Title: Urine metabolites in lung cancer patients two weeks before death versus more than 12 weeks before death

Random spot urine samples were collected from patients with incurable lung cancer receiving palliative inpatient care, and each sample was later dated by how many weeks the patient had left to live. Only the sample closest to each patient's death was used, so the groups are made up of different patients. Diet was uncontrolled, and medication use was recorded.

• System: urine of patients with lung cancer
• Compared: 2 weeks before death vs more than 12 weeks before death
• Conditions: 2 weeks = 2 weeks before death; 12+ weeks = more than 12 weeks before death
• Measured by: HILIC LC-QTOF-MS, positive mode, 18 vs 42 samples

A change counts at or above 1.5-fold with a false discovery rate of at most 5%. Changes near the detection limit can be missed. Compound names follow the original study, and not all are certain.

Of 140 compounds compared, 4 were higher and 1 lower in “2 weeks” than in “12+ weeks”.

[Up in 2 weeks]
• Carnitine — 5.2x, 18/18 agree
• Epinephrine — 3.1x, 14/18 agree
• Sucrose — 2.7x, 16/17 agree
• 5'-Methylthioadenosine — 2.1x, 15/18 agree

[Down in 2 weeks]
• Serotonin — 2.3x, 13/18 agree

A few metabolites differ at two weeks before death. Among those higher are carnitine, a carrier of fatty acids into mitochondria, and epinephrine, which reflects a stress response. Sucrose is also higher, probably from diet, drinks or medicine formulations, and because these are spot urines, dilution varies from sample to sample.